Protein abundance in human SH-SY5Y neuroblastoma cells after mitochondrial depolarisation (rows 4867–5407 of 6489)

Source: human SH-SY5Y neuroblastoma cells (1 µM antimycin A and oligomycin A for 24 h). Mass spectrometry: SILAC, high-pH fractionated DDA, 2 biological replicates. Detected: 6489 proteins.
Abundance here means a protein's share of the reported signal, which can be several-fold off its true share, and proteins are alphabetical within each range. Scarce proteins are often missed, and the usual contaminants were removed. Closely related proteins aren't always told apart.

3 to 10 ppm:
* ABCB8 (Mitochondrial potassium channel ATP-binding subunit)
* ALKBH4 (Alpha-ketoglutarate-dependent dioxygenase alkB homolog 4)
* AMDHD2 (N-acetylglucosamine-6-phosphate deacetylase)
* ARMH3 (Armadillo-like helical domain-containing protein 3)
* ATF7IP (Activating transcription factor 7-interacting protein 1)
* ATP11C (Phospholipid-transporting ATPase IG)
* B4GAT1 (Beta-1,4-glucuronyltransferase 1)
* BCAR1 (Breast cancer anti-estrogen resistance protein 1)
* BCKDK (Branched-chain alpha-ketoacid dehydrogenase kinase)
* BRAP (BRCA1-associated protein)
* BUD13 (BUD13 homolog)
* C9orf72 (Guanine nucleotide exchange factor C9orf72)
* CACUL1 (CDK2-associated and cullin domain-containing protein 1)
* CAMKV (CaM kinase-like vesicle-associated protein)
* CANT1 (Soluble calcium-activated nucleotidase 1)
* CCDC59 (Thyroid transcription factor 1-associated protein 26)
* CCDC71L (Coiled-coil domain-containing protein 71L)
* CCNB1 (G2/mitotic-specific cyclin-B1)
* CDK19/CDK8 (Cyclin-dependent kinase 19)
* CENPA (Histone H3-like centromeric protein A)
* CEP290 (Centrosomal protein of 290 kDa)
* CFAP36 (Cilia- and flagella-associated protein 36)
* CGREF1 (Cell growth regulator with EF hand domain protein 1)
* CLK2 (Dual specificity protein kinase CLK2)
* CLK3 (Dual specificity protein kinase CLK3)
* COA3 (Cytochrome c oxidase assembly factor 3 homolog, mitochondrial)
* COL6A1 (Collagen alpha-1(VI) chain)
* COQ8A (Atypical kinase COQ8A, mitochondrial)
* COX11 (Cytochrome c oxidase assembly protein COX11, mitochondrial)
* CRABP2 (Cellular retinoic acid-binding protein 2)
* CRTC1 (CREB-regulated transcription coactivator 1)
* DDHD2 (Triacylglycerol hydrolase DDHD2)
* DDX51 (ATP-dependent RNA helicase DDX51)
* DHODH (Dihydroorotate dehydrogenase (quinone), mitochondrial)
* DHRS13 (Dehydrogenase/reductase SDR family member 13)
* DHX33 (ATP-dependent RNA helicase DHX33)
* DUSP23 (Dual specificity protein phosphatase 23)
* ECHDC3 (Enoyl-CoA hydratase domain-containing protein 3, mitochondrial)
* ELF2 (ETS-related transcription factor Elf-2)
* ERAP1 (Endoplasmic reticulum aminopeptidase 1)
* ERCC4 (DNA repair endonuclease XPF)
* FADD (FAS-associated death domain protein)
* FAIM (Fas apoptotic inhibitory molecule 1)
* FAM168A (Protein FAM168A)
* FAM98C (Protein FAM98C)
* FARS2 (Phenylalanine--tRNA ligase, mitochondrial)
* FBXL20 (F-box/LRR-repeat protein 20)
* FSD1L (FSD1-like protein)
* GFM2 (Ribosome-releasing factor 2, mitochondrial)
* GPC2 (Glypican-2)
* GPC6 (Glypican-6)
* GTF2H1 (General transcription factor IIH subunit 1)
* GTF2H2C/GTF2H2 (General transcription factor IIH subunit 2-like protein)
* GTF3C6 (General transcription factor 3C polypeptide 6)
* GYG1 (Glycogenin-1)
* HEATR3 (HEAT repeat-containing protein 3)
* HERC1 (Probable E3 ubiquitin-protein ligase HERC1)
* HMG20B (SWI/SNF-related matrix-associated actin-dependent regulator of chromatin subfamily E member 1-related)
* IDS (Iduronate 2-sulfatase)
* IFI30 (Gamma-interferon-inducible lysosomal thiol reductase)
* IGSF8 (Immunoglobulin superfamily member 8)
* KCTD3 (BTB/POZ domain-containing protein KCTD3)
* KDM2B (Lysine-specific demethylase 2B)
* KHDC4 (KH homology domain-containing protein 4)
* KIAA1549 (UPF0606 protein KIAA1549)
* KMT2D (Histone-lysine N-methyltransferase 2D)
* LARP4 (La-related protein 4)
* LIPE (Hormone-sensitive lipase)
* LRIF1 (Ligand-dependent nuclear receptor-interacting factor 1)
* MAGED1 (Melanoma-associated antigen D1)
* MARCHF5 (E3 ubiquitin-protein ligase MARCHF5)
* MCOLN1 (Mucolipin-1)
* MCRS1 (Microspherule protein 1)
* MED30 (Mediator of RNA polymerase II transcription subunit 30)
* MED9 (Mediator of RNA polymerase II transcription subunit 9)
* MEF2D (Myocyte-specific enhancer factor 2D)
* MICU2 (Calcium uptake protein 2, mitochondrial)
* MIDEAS (Mitotic deacetylase-associated SANT domain protein)
* MKRN2 (E3 ubiquitin-protein ligase makorin-2)
* MLKL (Mixed lineage kinase domain-like protein)
* MON1B (Vacuolar fusion protein MON1 homolog B)
* MPC1 (Mitochondrial pyruvate carrier 1)
* MRPL54 (Large ribosomal subunit protein mL54)
* MSANTD2 (Myb/SANT-like DNA-binding domain-containing protein 2)
* MTG1 (Mitochondrial ribosome-associated GTPase 1)
* MTRES1 (Mitochondrial transcription rescue factor 1)
* MVP (Major vault protein)
* NAA35 (N-alpha-acetyltransferase 35, NatC auxiliary subunit)
* NEPRO (Nucleolus and neural progenitor protein)
* NRDE2 (Nuclear exosome regulator NRDE2)
* NSL1 (Kinetochore-associated protein NSL1 homolog)
* NUDT16 (U8 snoRNA-decapping enzyme)
* OPTN (Optineurin)
* OSBPL2 (Oxysterol-binding protein-related protein 2)
* OSCP1 (Protein OSCP1)
* P3H4 (Endoplasmic reticulum protein SC65)
* PHF20L1 (PHD finger protein 20-like protein 1)
* PHF8 (Histone lysine demethylase PHF8)
* PIGA (Phosphatidylinositol N-acetylglucosaminyltransferase subunit A)
* PIGG (GPI ethanolamine phosphate transferase 2, catalytic subunit)
* PIP4K2A (Phosphatidylinositol 5-phosphate 4-kinase type-2 alpha)
* PIP4P1 (Type 1 phosphatidylinositol 4,5-bisphosphate 4-phosphatase)
* PIP4P2 (Type 2 phosphatidylinositol 4,5-bisphosphate 4-phosphatase)
* PIP5K1A (Phosphatidylinositol 4-phosphate 5-kinase type-1 alpha)
* PLCB1 (1-phosphatidylinositol 4,5-bisphosphate phosphodiesterase beta-1)
* POLR3K (DNA-directed RNA polymerase III subunit RPC10)
* POM121 (Nuclear envelope pore membrane protein POM 121)
* PPIL2 (RING-type E3 ubiquitin-protein ligase PPIL2)
* PPP3CC (Serine/threonine-protein phosphatase 2B catalytic subunit gamma isoform)
* PRRC2B (Protein PRRC2B)
* PTGR3 (Prostaglandin reductase 3)
* PTS (6-pyruvoyl tetrahydrobiopterin synthase)
* RAD54L2 (Helicase ARIP4)
* RFT1 (Man(5)GlcNAc(2)-PP-dolichol translocation protein RFT1)
* RHBDF2 (Inactive rhomboid protein 2)
* RICTOR (Rapamycin-insensitive companion of mTOR)
* RNF31 (E3 ubiquitin-protein ligase RNF31)
* ROGDI (Protein rogdi homolog)
* RPIA (Ribose-5-phosphate isomerase)
* RTN4IP1 (NAD(P)H oxidoreductase RTN4IP1, mitochondrial)
* RYBP (RING1 and YY1-binding protein)
* SCO2 (Protein SCO2 homolog, mitochondrial)
* SDE2 (Splicing regulator SDE2)
* SEC22A (Vesicle-trafficking protein SEC22a)
* SGTB (Small glutamine-rich tetratricopeptide repeat-containing protein beta)
* SIRT3 (NAD-dependent protein deacetylase sirtuin-3, mitochondrial)
* SLC12A2 (Solute carrier family 12 member 2)
* SLC25A25 (Mitochondrial adenyl nucleotide antiporter SLC25A25)
* SLC30A1 (Proton-coupled zinc antiporter SLC30A1)
* SLC5A6 (Sodium-dependent multivitamin transporter)
* SLC8A2 (Sodium/calcium exchanger 2)
* SLU7 (Pre-mRNA-splicing factor SLU7)
* SPG21 (Maspardin)
* SQLE (Squalene monooxygenase)
* SQSTM1 (Sequestosome-1)
* STXBP5 (Syntaxin-binding protein 5)
* SUPT20H (Transcription factor SPT20 homolog)
* SURF2 (Surfeit locus protein 2)
* TAF5L (TAF5-like RNA polymerase II p300/CBP-associated factor-associated factor 65 kDa subunit 5L)
* TASOR2 (Protein TASOR 2)
* THG1L (Probable tRNA(His) guanylyltransferase)
* TIMM22 (Mitochondrial import inner membrane translocase subunit Tim22)
* TMEM106B (Transmembrane protein 106B)
* TMEM14C (Transmembrane protein 14C)
* TMEM65 (Transmembrane protein 65)
* TOMM20 (Mitochondrial import receptor subunit TOM20 homolog)
* TOMM7 (Mitochondrial import receptor subunit TOM7 homolog)
* TP53BP2 (Apoptosis-stimulating of p53 protein 2)
* TPRG1L (Tumor protein p63-regulated gene 1-like protein)
* TRAPPC2L (Trafficking protein particle complex subunit 2-like protein)
* TSC1 (Hamartin)
* TSC2 (Tuberin)
* TSC22D4 (TSC22 domain family protein 4)
* TSEN34 (tRNA-splicing endonuclease subunit Sen34)
* UACA (Uveal autoantigen with coiled-coil domains and ankyrin repeats)
* UBE2D2 (Ubiquitin-conjugating enzyme E2 D2)
* UBE2D4 (Ubiquitin-conjugating enzyme E2 D4)
* USP42 (Ubiquitin carboxyl-terminal hydrolase 42)
* VAMP4 (Vesicle-associated membrane protein 4)
* VANGL2 (Vang-like protein 2)
* WARS2 (Tryptophan--tRNA ligase, mitochondrial)
* WDR24 (GATOR2 complex protein WDR24)
* WDR87 (WD repeat-containing protein 87)
* YIPF3 (Protein YIPF3)
* YPEL5 (Protein yippee-like 5)
* ZBTB8OS (Protein archease)
* ZEB1 (Zinc finger E-box-binding homeobox 1)
* ZFX/ZFY (Zinc finger X-chromosomal protein)
* ZNF320/ZNF525 (Zinc finger protein 320)
* ZNF512B (Zinc finger protein 512B)
* ZNF768 (Zinc finger protein 768)
* ZYG11B (Protein zyg-11 homolog B)

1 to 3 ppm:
* ACADS (Short-chain specific acyl-CoA dehydrogenase, mitochondrial)
* ACOX3 (Peroxisomal acyl-coenzyme A oxidase 3)
* AFTPH (Aftiphilin)
* AGTRAP (Type-1 angiotensin II receptor-associated protein)
* AHDC1 (Transcription factor Gibbin)
* AIG1 (Androgen-induced gene 1 protein)
* AIRIM (AFG2-interacting ribosome maturation factor)
* AK6 (Adenylate kinase isoenzyme 6)
* ALG12 (Dol-P-Man:Man(7)GlcNAc(2)-PP-Dol alpha-1,6-mannosyltransferase)
* ALKBH2 (DNA oxidative demethylase ALKBH2)
* ANAPC10 (Anaphase-promoting complex subunit 10)
* ANAPC2 (Anaphase-promoting complex subunit 2)
* ANKRD50 (Ankyrin repeat domain-containing protein 50)
* APBA2 (Amyloid-beta A4 precursor protein-binding family A member 2)
* APIP (Methylthioribulose-1-phosphate dehydratase)
* ARAF (Serine/threonine-protein kinase A-Raf)
* ARHGEF18 (Rho guanine nucleotide exchange factor 18)
* ARHGEF40 (Rho guanine nucleotide exchange factor 40)
* ARID3A (AT-rich interactive domain-containing protein 3A)
* ARMCX2 (Armadillo repeat-containing X-linked protein 2)
* ARNT (Aryl hydrocarbon receptor nuclear translocator)
* ATCAY (Caytaxin)
* ATG5 (Autophagy protein 5)
* ATG9A (Autophagy-related protein 9A)
* ATP6AP1 (V-type proton ATPase subunit S1)
* ATP6AP2 (Renin receptor)
* ATP6V0A2 (V-type proton ATPase 116 kDa subunit a 2)
* ATP6V1G2 (V-type proton ATPase subunit G 2)
* ATRIP (ATR-interacting protein)
* AUH (Methylglutaconyl-CoA hydratase, mitochondrial)
* BAP1 (Ubiquitin carboxyl-terminal hydrolase BAP1)
* BBX (HMG box transcription factor BBX)
* BCAS3 (BCAS3 microtubule associated cell migration factor)
* BCL7C (B-cell CLL/lymphoma 7 protein family member C)
* BICD1 (Protein bicaudal D homolog 1)
* BIRC2 (Baculoviral IAP repeat-containing protein 2)
* BLOC1S5 (Biogenesis of lysosome-related organelles complex 1 subunit 5)
* BOLA1 (BolA-like protein 1)
* BORCS5 (BLOC-1-related complex subunit 5)
* BRAF (Serine/threonine-protein kinase B-raf)
* BRMS1 (Breast cancer metastasis-suppressor 1)
* BRMS1L (Breast cancer metastasis-suppressor 1-like protein)
* BRSK1 (Serine/threonine-protein kinase BRSK1)
* BRWD3 (Bromodomain and WD repeat-containing protein 3)
* BSCL2 (Seipin)
* C19orf47 (Uncharacterized protein C19orf47)
* C1orf122 (Uncharacterized protein C1orf122)
* C2CD4C (C2 calcium-dependent domain-containing protein 4C)
* CACNB3 (Voltage-dependent L-type calcium channel subunit beta-3)
* CASC3 (Protein CASC3)
* CCDC85C (Coiled-coil domain-containing protein 85C)
* CCNT2 (Cyclin-T2)
* CD151 (CD151 antigen)
* CDC37L1 (Hsp90 co-chaperone Cdc37-like 1)
* CDK4 (Cyclin-dependent kinase 4)
* CENPH (Centromere protein H)
* CHRM3 (Muscarinic acetylcholine receptor M3)
* CIAO2A (Cytosolic iron-sulfur assembly component 2A)
* CINP (Cyclin-dependent kinase 2-interacting protein)
* CKAP2 (Cytoskeleton-associated protein 2)
* CLCN6 (H(+)/Cl(-) exchange transporter 6)
* CLMP (CXADR-like membrane protein)
* CLN5 (Ceroid-lipofuscinosis neuronal protein 5)
* CLN6 (Ceroid-lipofuscinosis neuronal protein 6)
* CMC4 (Cx9C motif-containing protein 4)
* CNN2 (Calponin-2)
* CNTNAP2 (Contactin-associated protein-like 2)
* COL4A2 (Collagen alpha-2(IV) chain)
* COMMD7 (COMM domain-containing protein 7)
* CORO2A (Coronin-2A)
* CPXM1 (Probable carboxypeptidase X1)
* CRADD (Death domain-containing protein CRADD)
* CRTC3 (CREB-regulated transcription coactivator 3)
* CSNK1G2 (Casein kinase I isoform gamma-2)
* CST3 (Cystatin-C)
* CXXC1 (CXXC-type zinc finger protein 1)
* DCP1B (mRNA-decapping enzyme 1B)
* DDHD1 (Phospholipase DDHD1)
* DECR2 (Peroxisomal 2,4-dienoyl-CoA reductase [(3E)-enoyl-CoA-producing])
* DENND6A (Protein DENND6A)
* DGKA (Diacylglycerol kinase alpha)
* DGKH (Diacylglycerol kinase eta)
* DGKK (Diacylglycerol kinase kappa)
* DGLUCY (D-glutamate cyclase, mitochondrial)
* DIRAS1 (GTP-binding protein Di-Ras1)
* DMTN (Dematin)
* DNAJB4 (DnaJ homolog subfamily B member 4)
* DOCK4 (Dedicator of cytokinesis protein 4)
* DOHH (Deoxyhypusine hydroxylase)
* DOP1B (Protein DOP1B)
* DPCD (Protein DPCD)
* DPH6 (Diphthine--ammonia ligase)
* DPP6 (A-type potassium channel modulatory protein DPP6)
* DPY19L3 (Protein C-mannosyl-transferase DPY19L3)
* DPYD (Dihydropyrimidine dehydrogenase [NADP(+)])
* DTNA (Dystrobrevin alpha)
* DTX3 (Probable E3 ubiquitin-protein ligase DTX3)
* DVL3 (Segment polarity protein dishevelled homolog DVL-3)
* EHBP1L1 (EH domain-binding protein 1-like protein 1)
* EIF2AK4 (eIF-2-alpha kinase GCN2)
* EML2 (Echinoderm microtubule-associated protein-like 2)
* ENDOG (Endonuclease G, mitochondrial)
* ERG28 (Ergosterol biosynthetic protein 28 homolog)
* FAM114A1 (Protein NOXP20)
* FAM117B (Protein FAM117B)
* FAM167A (Protein FAM167A)
* FAM177A1 (Protein FAM177A1)
* FAM219A (Protein FAM219A)
* FAM32A (Protein FAM32A)
* FASTKD2 (FAST kinase domain-containing protein 2, mitochondrial)
* FBXL16 (F-box/LRR-repeat protein 16)
* FBXO21 (F-box only protein 21)
* FBXO6 (F-box only protein 6)
* FDX2 (Ferredoxin-2, mitochondrial)
* FEM1A/FEM1C (Protein fem-1 homolog A)
* FER (Tyrosine-protein kinase Fer)
* FKBP1B (Peptidyl-prolyl cis-trans isomerase FKBP1B)
* FNBP1 (Formin-binding protein 1)
* FUCA2 (Plasma alpha-L-fucosidase)
* GAB1 (GRB2-associated-binding protein 1)
* GALNT7 (N-acetylgalactosaminyltransferase 7)
* GALT (Galactose-1-phosphate uridylyltransferase)
* GAREM1 (GRB2-associated and regulator of MAPK protein 1)
* GATAD1 (GATA zinc finger domain-containing protein 1)
* GATM (Glycine amidinotransferase, mitochondrial)
* GCA (Grancalcin)
* GDAP2 (Ganglioside-induced differentiation-associated protein 2)
* GEMIN2 (Gem-associated protein 2)
* GET1 (Guided entry of tail-anchored proteins factor 1)
* GINS3 (DNA replication complex GINS protein PSF3)
* GMEB2 (Glucocorticoid modulatory element-binding protein 2)
* GNG10 (Guanine nucleotide-binding protein G(I)/G(S)/G(O) subunit gamma-10)
* GPRASP2 (G-protein coupled receptor-associated sorting protein 2)
* GPX1 (Glutathione peroxidase 1)
* GSTT1 (Glutathione S-transferase theta-1)
* GXYLT1 (Glucoside xylosyltransferase 1)
* H7C0S8 (Argininosuccinate lyase)
* HAUS7 (HAUS augmin-like complex subunit 7)
* HDAC5 (Histone deacetylase 5)
* HECTD3 (E3 ubiquitin-protein ligase HECTD3)
* HIF1AN (Hypoxia-inducible factor 1-alpha inhibitor)
* HLCS (Biotin--protein ligase)
* HOMER3 (Homer protein homolog 3)
* HOOK1 (Protein Hook homolog 1)
* HSPA12B (Heat shock 70 kDa protein 12B)
* HUS1 (Checkpoint protein HUS1)
* ICMT (Protein-S-isoprenylcysteine O-methyltransferase)
* IFRD2 (Interferon-related developmental regulator 2)
* IFT74 (Intraflagellar transport protein 74 homolog)
* IGF2 (Insulin-like growth factor 2)
* ING3 (Inhibitor of growth protein 3)
* ING4 (Inhibitor of growth protein 4)
* IP6K1 (Inositol hexakisphosphate kinase 1)
* ISCU (Iron-sulfur cluster assembly enzyme ISCU)
* JAKMIP1 (Janus kinase and microtubule-interacting protein 1)
* JAM3 (Junctional adhesion molecule C)
* JUN (Transcription factor Jun)
* KANSL3 (KAT8 regulatory NSL complex subunit 3)
* KATNA1 (Katanin p60 ATPase-containing subunit A1)
* KCTD17 (BTB/POZ domain-containing protein KCTD17)
* KCTD2 (BTB/POZ domain-containing protein KCTD2)
* KDM2A (Lysine-specific demethylase 2A)
* KDM6A (Lysine-specific demethylase 6A)
* KHK (Ketohexokinase)
* KIF15 (Kinesin-like protein KIF15)
* KIF23 (Kinesin-like protein KIF23)
* KLHDC8B (Kelch domain-containing protein 8B)
* LAMA5 (Laminin subunit alpha-5)
* LPCAT3 (Lysophospholipid acyltransferase 5)
* LYRM4 (LYR motif-containing protein 4)
* LYSMD2 (LysM and putative peptidoglycan-binding domain-containing protein 2)
* MACO1 (Macoilin)
* MAD2L1BP (MAD2L1-binding protein)
* MAD2L2 (Mitotic spindle assembly checkpoint protein MAD2B)
* MAFG (Transcription factor MafG)
* MAGI3 (Membrane-associated guanylate kinase, WW and PDZ domain-containing protein 3)
* MAN1A2 (Mannosyl-oligosaccharide 1,2-alpha-mannosidase IB)
* MAN2B2 (Epididymis-specific alpha-mannosidase)
* MAP3K7 (Mitogen-activated protein kinase kinase kinase 7)
* MAP4K3 (Mitogen-activated protein kinase kinase kinase kinase 3)
* MAPK7 (Mitogen-activated protein kinase 7)
* MARVELD1 (MARVEL domain-containing protein 1)
* MAST1 (Microtubule-associated serine/threonine-protein kinase 1)
* MED11 (Mediator of RNA polymerase II transcription subunit 11)
* MED19 (Mediator of RNA polymerase II transcription subunit 19)
* MED25 (Mediator of RNA polymerase II transcription subunit 25)
* MED28 (Mediator of RNA polymerase II transcription subunit 28)
* MEIS1 (Homeobox protein Meis1)
* METTL26 (Methyltransferase-like 26)
* MIA2 (Melanoma inhibitory activity protein 2)
* MIF4GD (MIF4G domain-containing protein)
* MIS12 (Protein MIS12 homolog)
* MKKS (Alternative protein MKKS)
* MOSPD2 (Motile sperm domain-containing protein 2)
* MPDZ (Multiple PDZ domain protein)
* MSMO1 (Methylsterol monooxygenase 1)
* MT1X/MT2A/MT1G/… (Metallothionein-1X)
* MTFP1 (Mitochondrial fission process protein 1)
* MTURN (Maturin)
* MUL1 (Mitochondrial ubiquitin ligase activator of NFKB 1)
* NAF1 (H/ACA ribonucleoprotein complex non-core subunit NAF1)
* NAV1 (Neuron navigator 1)
* NEIL2 (Endonuclease 8-like 2)
* NEK1 (Serine/threonine-protein kinase Nek1)
* NEK7 (Serine/threonine-protein kinase Nek7)
* NEMP1 (Nuclear envelope integral membrane protein 1)
* NEURL4 (Neuralized-like protein 4)
* NFATC2IP (NFATC2-interacting protein)
* NFIX (Nuclear factor 1 X-type)
* NFKBIB (NF-kappa-B inhibitor beta)
* NFKBIE (NF-kappa-B inhibitor epsilon)
* NKTR (NK-tumor recognition protein)
* NOL4 (Nucleolar protein 4)
* NOTCH2 (Neurogenic locus notch homolog protein 2)
* NRGN (Neurogranin)
* NSUN4 (5-cytosine rRNA methyltransferase NSUN4)
* NT5DC3 (5'-nucleotidase domain-containing protein 3)
* OBSCN (Obscurin)
* OSGEPL1 (tRNA N6-adenosine threonylcarbamoyltransferase, mitochondrial)
* OTUD7B (OTU domain-containing protein 7B)
* OXSM (3-oxoacyl-[acyl-carrier-protein] synthase, mitochondrial)
* PACC1 (Proton-activated chloride channel)
* PARS2 (Probable proline--tRNA ligase, mitochondrial)
* PBX2 (Pre-B-cell leukemia transcription factor 2)
* PCDHB3/PCDHB2 (Protocadherin beta-3)
* PCDHGC3 (Protocadherin gamma-C3)
* PDE6D (Retinal rod rhodopsin-sensitive cGMP 3',5'-cyclic phosphodiesterase subunit delta)
* PDZD8 (PDZ domain-containing protein 8)
* PHAF1 (Phagosome assembly factor 1)
* PIGX (GPI alpha-1,4-mannosyltransferase I, stabilizing subunit)
* PIKFYVE (1-phosphatidylinositol 3-phosphate 5-kinase)
* PIP5K1C (Phosphatidylinositol 4-phosphate 5-kinase type-1 gamma)
* pk (Protein kinase)
* PKNOX1 (Homeobox protein PKNOX1)
* PLA2G15 (Lysosomal phospholipase A and acyltransferase)
* PLEKHM2 (Pleckstrin homology domain-containing family M member 2)
* PLPP3 (Phospholipid phosphatase 3)
* PNMA2 (Paraneoplastic antigen Ma2)
* POLE (DNA polymerase epsilon catalytic subunit A)
* POLI (DNA polymerase iota)
* POLR2K (DNA-directed RNA polymerases I, II, and III subunit RPABC4)
* POP4 (Ribonuclease P protein subunit p29)
* POP5 (Ribonuclease P/MRP protein subunit POP5)
* POT1 (Protection of telomeres protein 1)
* POU3F2/POU3F1/POU3F3 (POU domain, class 3, transcription factor 2)
* PPP1R13B (Apoptosis-stimulating of p53 protein 1)
* PPP2R5B (Serine/threonine-protein phosphatase 2A 56 kDa regulatory subunit beta isoform)
* PRKCE (Protein kinase C epsilon type)
* PRMT9 (Protein arginine N-methyltransferase 9)
* PRR3 (Proline-rich protein 3)
* PRXL2B (Prostamide/prostaglandin F synthase)
* PSEN2 (Presenilin-2)
* PSMG2 (Proteasome assembly chaperone 2)
* PUS3 (tRNA pseudouridine(38/39) synthase)
* PYGL (Glycogen phosphorylase, liver form)
* QRSL1 (Glutamyl-tRNA(Gln) amidotransferase subunit A, mitochondrial)
* QSER1 (Glutamine and serine-rich protein 1)
* R3HDM1 (R3H domain-containing protein 1)
* RAB4B (Ras-related protein Rab-4B)
* RABEPK (Rab9 effector protein with kelch motifs)
* RABIF (Guanine nucleotide exchange factor MSS4)
* RABL2B/RABL2A (Rab-like protein 2B)
* RAVER2 (Ribonucleoprotein PTB-binding 2)
* RB1CC1 (RB1-inducible coiled-coil protein 1)
* RIMS3 (Regulating synaptic membrane exocytosis protein 3)
* RNASEH1 (Ribonuclease H1)
* RNF121/RNF175 (E3 ubiquitin ligase RNF121)
* ROBO2 (Roundabout homolog 2)
* RPS6KA5 (Ribosomal protein S6 kinase alpha-5)
* RPS6KB2 (Ribosomal protein S6 kinase beta-2)
* RTKN (Rhotekin)
* SAP30L (Histone deacetylase complex subunit SAP30L)
* SBF2 (Myotubularin-related protein 13)
* SCARB1 (Scavenger receptor class B member 1)
* SDF4 (45 kDa calcium-binding protein)
* SECISBP2 (Selenocysteine insertion sequence-binding protein 2)
* SEMA4C (Semaphorin-4C)
* SENP2 (Sentrin-specific protease 2)
* SEPHS2 (Selenide, water dikinase 2)
* SFT2D3 (Vesicle transport protein SFT2C)
* SH2B1 (SH2B adapter protein 1)
* SIPA1L2 (Signal-induced proliferation-associated 1-like protein 2)
* SLC1A4 (Neutral amino acid transporter A)
* SLC25A46 (Mitochondrial outer membrane protein SLC25A46)
* SLC27A5 (Long-chain fatty acid transport protein 5)
* SLC30A5 (Proton-coupled zinc antiporter SLC30A5)
* SLC37A4 (Glucose-6-phosphate exchanger SLC37A4)
* SLC38A10 (Solute carrier family 38 member 10)
* SLC8A3 (Sodium/calcium exchanger 3)
* SMAP2 (Stromal membrane-associated protein 2)
* SMARCAL1 (SWI/SNF-related matrix-associated actin-dependent regulator of chromatin subfamily A-like protein 1)
* SMG9 (Nonsense-mediated mRNA decay factor SMG9)
* SPATS2L (SPATS2-like protein)
* SPRY4 (Protein sprouty homolog 4)
* SRCIN1 (SRC kinase signaling inhibitor 1)
* SRFBP1 (Serum response factor-binding protein 1)
* STARD3NL (STARD3 N-terminal-like protein)
* STK3 (Serine/threonine-protein kinase 3)
* STX2 (Syntaxin-2)
* SYCP1 (Synaptonemal complex protein 1)
* SYN2 (Synapsin-2)
* SYNGR3 (Synaptogyrin-3)
* TADA1 (Transcriptional adapter 1)
* TAMM41 (Phosphatidate cytidylyltransferase, mitochondrial)
* TARBP2 (RISC-loading complex subunit TARBP2)
* TARS2 (Threonine--tRNA ligase, mitochondrial)
* TCEA2 (Transcription elongation factor A protein 2)
* TENT4B (Terminal nucleotidyltransferase 4B)
* TFDP1 (Transcription factor Dp-1)
* TGOLN2 (Trans-Golgi network integral membrane protein 2)
* THNSL1 (Threonine synthase-like 1)
* TIMM10B (Mitochondrial import inner membrane translocase subunit Tim10 B)
* TJAP1 (Tight junction-associated protein 1)
* TMCO6 (Transmembrane and coiled-coil domain-containing protein 6)
* TMEM101 (Transmembrane protein 101)
* TMEM167A (Protein kish-A)
* TMEM35A (Novel acetylcholine receptor chaperone)
* TMEM41A (Transmembrane protein 41A)
* TMEM63B (Mechanosensitive cation channel TMEM63B)
* TMEM9 (Proton-transporting V-type ATPase complex assembly regulator TMEM9)
* TNRC6C (Trinucleotide repeat-containing gene 6C protein)
* TNS3 (Tensin-3)
* TOR3A (Torsin-3A)
* TRAPPC13 (Trafficking protein particle complex subunit 13)
* TRAPPC9 (Trafficking protein particle complex subunit 9)
* TREX1 (Three-prime repair exonuclease 1)
* TRIM11 (E3 ubiquitin-protein ligase TRIM11)
* TRIM32 (E3 ubiquitin-protein ligase TRIM32)
* TRIM36 (E3 ubiquitin-protein ligase TRIM36)
* TRIM9 (E3 ubiquitin-protein ligase TRIM9)
* TRIQK (Triple QxxK/R motif-containing protein)
* TRMT11 (tRNA (guanine(10)-N(2))-methyltransferase TRMT11)
* TSEN15 (tRNA-splicing endonuclease subunit Sen15)
* TSPAN6 (Tetraspanin-6)
* TTL (Tubulin--tyrosine ligase)
* TUB (Tubby protein homolog)
* TUBA4A (Tubulin alpha-4A chain)
* TUT7 (Terminal uridylyltransferase 7)
* UBAP1 (Ubiquitin-associated protein 1)
* UBE2J2 (Ubiquitin-conjugating enzyme E2 J2)
* UQCR10 (Cytochrome b-c1 complex subunit 9)
* USE1 (Vesicle transport protein USE1)
* USF2 (Upstream stimulatory factor 2)
* USP30 (Ubiquitin carboxyl-terminal hydrolase 30)
* USP36 (Ubiquitin carboxyl-terminal hydrolase 36)
* VMA12 (Vacuolar ATPase assembly protein VMA12)
* WBP4 (WW domain-binding protein 4)
* WDR35 (WD repeat-containing protein 35)
* WDR81 (WD repeat-containing protein 81)
* WDR91 (WD repeat-containing protein 91)
* WIPF2 (WAS/WASL-interacting protein family member 2)
* WRN (Bifunctional 3'-5' exonuclease/ATP-dependent helicase WRN)
* XPNPEP3 (Xaa-Pro aminopeptidase 3)
* ZBTB10 (Zinc finger and BTB domain-containing protein 10)
* ZC3H7A (Zinc finger CCCH domain-containing protein 7A)
* ZC3H7B (Zinc finger CCCH domain-containing protein 7B)
* ZDHHC13 (Palmitoyltransferase ZDHHC13)
* ZFAND1 (AN1-type zinc finger protein 1)
* ZFP37 (Zinc finger protein 37 homolog)
* ZFTRAF1 (Zinc finger TRAF-type-containing protein 1)
* ZFYVE19 (Abscission/NoCut checkpoint regulator)
* ZNF281 (Zinc finger protein 281)
* ZNF3 (Zinc finger protein 3)
* ZNF445 (Zinc finger protein 445)
* ZNF451 (E3 SUMO-protein ligase ZNF451)
* ZNF48 (Zinc finger protein 48)
* ZNF664 (Zinc finger protein 664)
* ZNF706 (Zinc finger protein 706)
* ZNHIT2 (Zinc finger HIT domain-containing protein 2)